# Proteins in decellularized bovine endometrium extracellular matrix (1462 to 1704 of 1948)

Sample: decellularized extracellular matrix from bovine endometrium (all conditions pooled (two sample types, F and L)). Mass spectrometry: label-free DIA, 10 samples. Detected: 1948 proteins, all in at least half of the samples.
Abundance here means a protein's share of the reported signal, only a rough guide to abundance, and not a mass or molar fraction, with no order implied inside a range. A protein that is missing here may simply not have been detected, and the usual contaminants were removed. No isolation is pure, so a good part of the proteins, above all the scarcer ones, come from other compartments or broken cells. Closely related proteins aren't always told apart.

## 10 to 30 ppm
A0A6B9SBI8 (Ig heavy chain variable region); AARS2 (Alanine--tRNA ligase) [F1MKA6]; ABCF1 (ATP binding cassette subfamily F member 1) [A0A3Q1NB13]; ABHD10 (Palmitoyl-protein thioesterase ABHD10, mitochondrial) [Q5E9H9]; ABHD14B (Putative protein-lysine deacylase ABHD14B) [A7YY28]; ABI2 (Abl interactor 2) [A0A3Q1M4C1]; ACAN (Aggrecan core protein) [P13608]; ACAT2 (Acetyl-CoA acetyltransferase 2) [Q17QI3]; ACIN1 (Apoptotic chromatin condensation inducer 1) [F1MQG6]; ACOT7 (Acyl-CoA thioesterase 7) [A0A3Q1LYE0]; ACOT9 (Acyl-coenzyme A thioesterase 9, mitochondrial) [Q3SWX2]; AFDN (Afadin, adherens junction formation factor) [A0A3Q1LN46]; AGO1 (Argonaute RISC component 1) [A0A3Q1MEG1]; AHSA1 (AHA1, activator of heat shock 90kDa protein ATPase homolog 1 (Yeast)) [Q3T0G3]; AIMP2 (Aminoacyl tRNA synthase complex-interacting multifunctional protein 2) [Q0II26]; ALDH16A1 (Aldehyde dehydrogenase family 16 member A1) [A6QR56]; ALDH1A1 (Aldehyde dehydrogenase 1A1) [P48644]; ANK3 (Ankyrin 3) [E1BNC9]; ARL2 (ADP-ribosylation factor-like protein 2) [Q2TA37]; ARMC10 (Armadillo repeat containing 10) [A0A3Q1MK64].
ARSB (ARSB protein) [A6QLZ3]; ASPH (Aspartyl/asparaginyl beta-hydroxylase) [Q28056]; ATP2A2 (Calcium-transporting ATPase) [A0A3Q1LWF3]; ATP2B4 (Plasma membrane calcium-transporting ATPase 4) [D3K0R6]; ATP5MF (ATP synthase F(0) complex subunit f, mitochondrial) [Q28851]; BCLAF1 (BCL2 associated transcription factor 1) [A0A3Q1LVH1]; BICD2 (BICD cargo adaptor 2) [G3N3P0]; BOLA2B (Uncharacterized protein) [F1MYN0]; BSG (Basigin) [F6RFP6]; C1QB (Complement C1q subcomponent subunit B) [Q2KIV9]; C1S (Complement C1s subcomponent) [Q0VCX1]; C8B (Complement component 8 subunit beta) [F1N102]; CASK (Calcium/calmodulin dependent serine protein kinase) [A0A3Q1N8J3]; CASP6 (Caspase-6) [Q3T0P5]; CBR3 (Carbonyl reductase (NADPH)) [Q0VC97]; CCS (Superoxide dismutase copper chaperone) [E1BE86]; CDC42BPB (Non-specific serine/threonine protein kinase) [A0A3Q1MLZ6]; CDC42EP4 (CDC42 effector protein (Rho GTPase binding) 4) [Q1RMQ9]; CDH5 (Cadherin-5) [Q6URK6]; CDK5 (Cyclin-dependent kinase 5) [Q02399].
CHRD (Chordin) [F1MG93]; CIAO1 (Probable cytosolic iron-sulfur protein assembly protein CIAO1) [Q32PJ6]; CIRBP (Cold-inducible RNA-binding protein) [Q3SZN4]; CLEC11A (C-type lectin domain containing 11A) [A5D7L1]; CLIC4 (Chloride intracellular channel protein 4) [Q9XSA7]; CMAS (N-acylneuraminate cytidylyltransferase) [Q3SZM5]; CNDP2 (Cytosolic non-specific dipeptidase) [Q3ZC84]; CNOT3 (CCR4-NOT transcription complex subunit 3) [E1BCS1]; COMMD8 (COMM domain containing 8) [F1N7D3]; CPNE3 (CPNE3 protein) [A5PJY9]; CROCC2 (Ciliary rootlet coiled-coil, rootletin family member 2) [A0A3Q1M0Y8]; CRYZL1 (Quinone oxidoreductase-like protein 1) [Q59A28]; CSTF2 (Cleavage stimulation factor subunit 2) [Q8HXM1]; CTNNBL1 (Beta-catenin-like protein 1) [O62703]; CTSS (Cathepsin S) [P25326]; CTSW (Cathepsin W) [F1MHV4]; CWC27 (Spliceosome-associated protein CWC27 homolog) [Q17QX9]; DAG1 (Dystroglycan 1) [O18738]; DCP1A (5'-(N(7)-methylguanosine 5'-triphospho)-[mRNA] hydrolase) [A7MAZ9]; DCTN5 (DCTN5 protein) [Q3ZC02].
DDX46 (RNA helicase) [A0A3Q1MR43]; DDX6 (RNA helicase) [A0A3Q1LHB1]; DNAJB11 (DnaJ homolog subfamily B member 11) [Q3ZBA6]; DYNC1LI1 (Dynein light intermediate chain) [Q2KII9]; EDF1 (Endothelial differentiation-related factor 1) [Q3T0V7]; EEA1 (Early endosome antigen 1) [A0A3Q1LL65]; EIF1AX (Eukaryotic translation initiation factor 4C) [Q32LC3]; EIF2S3 (Eukaryotic translation initiation factor 2 subunit 3) [Q2KHU8]; EIF3J (Eukaryotic translation initiation factor 3 subunit J) [Q0VCU8]; EIPR1 (EARP and GARP complex-interacting protein 1) [G3N094]; ENAH (ENAH actin regulator) [A0A3Q1LY87]; ENDOD1 (ENDOD1 protein) [A7YY77]; ENPP1 (Ectonucleotide pyrophosphatase/phosphodiesterase 1) [F1MNS5]; EPB41L2 (Erythrocyte membrane protein band 4.1 like 2) [A0A3Q1LWK1]; EPM2AIP1 (EPM2A interacting protein 1) [F1MVT7]; EPPK1 (Epiplakin 1) [A0A3Q1LMV9]; ESYT2 (Extended synaptotagmin 2) [A0A3Q1M4B7]; F9 (Coagulation factor IX) [P00741]; FAM114A1 (Protein FAM114A2) [A0A3Q1NHI6]; FBLIM1 (Filamin-binding LIM protein 1) [Q1JQB5].
FCHO2 (FCH and mu domain containing endocytic adaptor 2) [A0A3Q1NNG9]; FLOT2 (Flotillin-2) [A6QLR4]; FNTB (Protein farnesyltransferase subunit beta) [P49355]; GCSH (Glycine cleavage system H protein, mitochondrial) [P20821]; GDI2 (Rab GDP dissociation inhibitor beta) [P50397]; GEMIN6 (Gem-associated protein 6) [Q2KHW8]; GLYR1 (Cytokine-like nuclear factor N-PAC) [A4FUF0]; GNAI3 (G protein subunit alpha i3) [Q3ZCA7]; GNS (N-acetylglucosamine-6-sulfatase) [Q1LZH9]; GOLGB1 (Golgin B1) [A0A3Q1MAP7]; GPHN (Gephyrin) [A0A3Q1LTP9]; GYG1 (Glycogenin 1) [A0A3Q1NLJ5]; H2BC8 (Histone H2B) [A6QQ28]; HAX1 (HCLS1-associated protein X-1) [Q2KIE2]; HIBADH (3-hydroxyisobutyrate dehydrogenase, mitochondrial) [Q2HJD7]; IFI16 (Uncharacterized protein) [A0A3Q1MUY5]; IGF2R (Cation-independent mannose-6-phosphate receptor) [P08169]; IGFBP6 (Insulin-like growth factor-binding protein 6) [Q05718]; IK (IK cytokine) [A4FUY8]; IKBIP (Inhibitor of nuclear factor kappa-B kinase-interacting protein) [A2VE53].
IMPA1 (Inositol monophosphatase 1) [P20456]; IRF2BP1 (Uncharacterized protein) [A0A3Q1MMU1]; ITGA8 (Integrin subunit alpha 8) [E1BNM2]; ITGAV (Integrin alpha-V) [P80746]; KLC2 (Kinesin light chain) [Q08DH4]; KNG2 (Kininogen-2) [P01045]; LAMA2 (Laminin subunit alpha 2) [A0A3Q1N3A0]; LBR (3-beta-hydroxysterol Delta (14)-reductase) [A6QQV8]; LDHA (L-lactate dehydrogenase A chain) [P19858]; LIMA1 (LIM domain and actin binding 1) [A0A3Q1M208]; LIN7C (Protein lin-7 homolog C) [Q0P5F3]; LMOD1 (LMOD1 protein) [A4IFK3]; LOC100125939 (Chromosome 18 C16orf70 homolog) [A0A3Q1MQA6]; LOC515570 (SpaA domain-containing protein) [F1MF76]; LOC780876 (Hypothetical LOC780876) [Q2YDM9]; LRG1 (Leucine rich alpha-2-glycoprotein 1) [F6RMV5]; LRRC59 (Leucine-rich repeat-containing protein 59) [Q5E9X4]; MAGOHB/MAGOH (Protein mago nashi homolog 2) [Q0VC92]; MAP3K7 (Mitogen-activated protein kinase kinase kinase 7) [A2VDU3]; MAPK14 (Mitogen-activated protein kinase) [A0A3Q1LTT9].
MCM7 (DNA replication licensing factor MCM7) [Q3ZBH9]; MEIS1 (Meis homeobox 1) [A0A3Q1MSD1]; MT-CO2 (Cytochrome c oxidase subunit 2) [P68530]; MTAP (S-methyl-5'-thioadenosine phosphorylase) [Q3MHF7]; MTFR1L (Mitochondrial fission regulator 1-like) [Q3ZBW7]; NAA10 (N-alpha-acetyltransferase 10) [Q2KI14]; NACA (Nascent polypeptide-associated complex subunit alpha) [Q5E9A1]; NDUFA4 (Cytochrome c oxidase subunit NDUFA4) [Q01321]; NDUFA5 (NADH dehydrogenase [ubiquinone] 1 alpha subcomplex subunit 5) [P23935]; NFYB (Nuclear transcription factor Y subunit beta) [Q32KW0]; NHERF1 (Na(+)/H(+) exchange regulatory cofactor NHE-RF1) [Q3SZK8]; NMI (N-myc-interactor) [Q3ZCL3]; NOP56 (Nucleolar protein 56) [Q3SZ63]; NOP58 (NOP58 ribonucleoprotein) [A0A3Q1MYD5]; NPLOC4 (NPL4 homolog, ubiquitin recognition factor) [F1N7U2]; NSUN2 (NOL1/NOP2/Sun domain family member 2) [F1MK61]; NTPCR (Cancer-related nucleoside-triphosphatase homolog) [Q1LZ78]; NUCKS1 (Nuclear ubiquitous casein and cyclin-dependent kinase substrate 1) [Q29S11]; NUP133 (Nucleoporin 133) [F1MM55]; NUP35 (Nucleoporin NUP53) [A5PJI3].
NUP43 (NUP43 protein) [A3KMW1]; OAT (Ornithine aminotransferase, mitochondrial) [Q3ZCF5]; OPA1 (Dynamin-like 120 kDa protein, mitochondrial) [A0A3Q1LJL3]; P4HA1 (Prolyl 4-hydroxylase subunit alpha-1) [Q1RMU3]; PAF1 (RNA polymerase II-associated factor 1 homolog) [Q2KJ14]; PC (Pyruvate carboxylase, mitochondrial) [Q29RK2]; PCBD1 (Pterin-4-alpha-carbinolamine dehydratase) [Q3ZBD3]; PCBD2 (4a-hydroxytetrahydrobiopterin dehydratase) [A0A3Q1NK96]; PDGFRB (Platelet-derived growth factor receptor beta) [A0A3Q1N3Z8]; PECR (Peroxisomal trans-2-enoyl-CoA reductase) [G3X6L7]; PGAM5 (PGAM family member 5, mitochondrial serine/threonine protein phosphatase) [E1BIE7]; PGD (6-phosphogluconate dehydrogenase, decarboxylating) [A0A3S5ZPM3]; PGLS (6-phosphogluconolactonase) [Q2TBQ8]; PGRMC2 (PGRMC2 protein) [A5PJQ6]; PHF2 (PHD finger protein 2) [F1MH71]; PHF5A (PHD finger protein 5A) [A4FV59]; PHYH (Phytanoyl-CoA dioxygenase, peroxisomal) [O18778]; PIP4K2A (Phosphatidylinositol-5-phosphate 4-kinase type 2 alpha) [F1MHR4]; PLCD1 (1-phosphatidylinositol 4,5-bisphosphate phosphodiesterase delta-1) [P10895]; PLCG1 (1-phosphatidylinositol 4,5-bisphosphate phosphodiesterase gamma-1) [P08487].
PLOD1 (Procollagen-lysine,2-oxoglutarate 5-dioxygenase 1) [O77588]; PLPBP (Pyridoxal phosphate homeostasis protein) [Q3T0G5]; PODN (Podocan) [E1BHH6]; POLR2G (DNA-directed RNA polymerase II subunit RPB7) [Q5E9B8]; PPM1F (Protein phosphatase, Mg2+/Mn2+ dependent 1F) [E1BF95]; PPP1R12C (Protein phosphatase 1 regulatory subunit 12C) [F1N768]; PPP1R9B (Protein phosphatase 1 regulatory subunit 9B) [A0A3Q1M3I7]; PRAF2 (PRA1 family protein 2) [Q2KHX3]; PRDX3 (Thioredoxin-dependent peroxide reductase, mitochondrial) [P35705]; PRXL2B (Prostamide/prostaglandin F synthase) [Q58CY6]; PSMB5 (Proteasome subunit beta type-5) [Q32KL2]; PSMB8 (Proteasome subunit beta type-8) [Q3T112]; PSMD1 (26S proteasome non-ATPase regulatory subunit 1) [A7MBA2]; PSMD9 (26S proteasome non-ATPase regulatory subunit 9) [Q3SZ19]; PSME1 (Proteasome activator complex subunit 1) [Q4U5R3]; PTPRU (Protein-tyrosine-phosphatase) [A0A3Q1LZM0]; PYCR1 (Pyrroline-5-carboxylate reductase 1, mitochondrial) [Q58DT4]; Q2KIT0 (Protein HP-20 homolog); Q58CU6 (Uncharacterized protein C1orf198 homolog); QARS1 (Glutamine--tRNA ligase) [Q3MHH4].
RCN2 (Reticulocalbin 2) [Q0VCQ9]; RDX (Radixin) [Q32LP2]; RNF20 (E3 ubiquitin-protein ligase BRE1A) [A2VDP1]; RPL26 (Large ribosomal subunit protein uL24) [P61257]; RPL32 (Large ribosomal subunit protein eL32) [Q3SZQ6]; RPL34 (60S ribosomal protein L34) [F1ML72]; RPL36 (Large ribosomal subunit protein eL36) [Q3T171]; RPL9 (Large ribosomal subunit protein uL6) [Q3SYR7]; RPS10 (Small ribosomal subunit protein eS10) [Q3T0F4]; RPS11 (Small ribosomal subunit protein uS17) [Q3T0V4]; RPS15 (Small ribosomal subunit protein uS19) [Q56K10]; RPS9 (Small ribosomal subunit protein uS4) [A6QLG5]; SAR1A (Small COPII coat GTPase SAR1A) [Q3T0D7]; SARS2 (Serine--tRNA ligase, mitochondrial) [Q9N0F3]; SBDS (Ribosome maturation protein SBDS) [Q3SWZ6]; SCARA5 (Scavenger receptor class A member 5) [A5PJQ2]; SEC16A (Protein transport protein sec16) [A0A3Q1LH60]; SEC61B (Protein transport protein Sec61 subunit beta) [Q2NKT5]; SERPINA10 (SERPINA10 protein) [A5PJ69]; SERPINA5 (Plasma serine protease inhibitor) [Q9N2I2].
SERPIND1 (SERPIND1 protein) [A6QPP2]; SGSH (N-sulfoglucosamine sulfohydrolase) [E1BFX4]; SHARPIN (Sharpin) [E1BDF2]; SKIC8 (Superkiller complex protein 8) [Q32LN7]; SMAD2 (Mothers against decapentaplegic homolog 2) [Q1W668]; SNTB1 (Syntrophin beta 1) [F1MDV3]; SNX12 (Sorting nexin 12) [A0A3Q1LVA8]; SPARCL1 (SPARC like 1) [Q3SYW7]; SRP72 (Signal recognition particle subunit SRP72) [E1BB38]; SSB (Lupus La protein homolog) [P10881]; SSR1 (Translocon-associated protein subunit alpha) [A6QLP7]; STMN1 (Stathmin) [Q3T0C7]; SUGT1 (Protein SGT1 homolog) [Q2KIK0]; SUMO1 (Small ubiquitin-related modifier 1) [Q5E9D1]; SUOX (Sulfite oxidase) [Q3MHX0]; SUPT6H (Transcription elongation factor spt6) [A0A3Q1LVF3]; SYNE2 (Spectrin repeat containing nuclear envelope protein 2) [F1MF78]; SYNPO (Synaptopodin) [E1BA93]; TAP1 (TAP1 protein) [A6QPZ6]; TBL1X (Transducin beta like 1 X-linked) [B7TCI5].
TJP2 (Tight junction protein 2) [A0A3Q1MEH9]; TMED7 (TMED7 protein) [A4IFT6]; TMOD1 (Tropomodulin-1) [A0JNC0]; TNS2 (Tensin 2) [A0A3Q1MYX6]; TOMM70 (Translocase of outer mitochondrial membrane 70) [Q08E34]; TTC1 (Tetratricopeptide repeat protein 1) [Q3ZBR5]; TUBA8 (Tubulin alpha-8 chain) [Q2HJB8]; TXNRD2 (Thioredoxin reductase 2, mitochondrial) [Q9N2I8]; UBE2N (Ubiquitin-conjugating enzyme E2 N) [Q0P5K3]; UFL1 (E3 UFM1-protein ligase 1) [A1A4I9]; VPS29 (Vacuolar protein sorting-associated protein 29) [Q3T0M0]; VPS36 (Vacuolar protein-sorting-associated protein 36) [A5PK00]; VPS37C (VPS37C subunit of ESCRT-I) [E1BC70]; WDR48 (WD repeat-containing protein 48) [Q32PG3]; WDR54 (WD repeat domain 54) [A0A3Q1MC03]; WNK1 (Non-specific serine/threonine protein kinase) [A0A3Q1LPW7]; WRNIP1 (WRN helicase interacting protein 1) [A6QR70]; WTAP (Female-lethal(2)D homolog) [F1MN80]; XPC (XPC complex subunit, DNA damage recognition and repair factor) [E1BDJ1]; XRCC5 (X-ray repair cross complementing 5) [A7MBA7].
YARS1 (Tyrosine--tRNA ligase, cytoplasmic) [Q29465]; YBX1 (Y-box-binding protein 1) [P67808]; ZCCHC8 (TRAMP-like complex RNA-binding factor ZCCHC8) [F1MM78].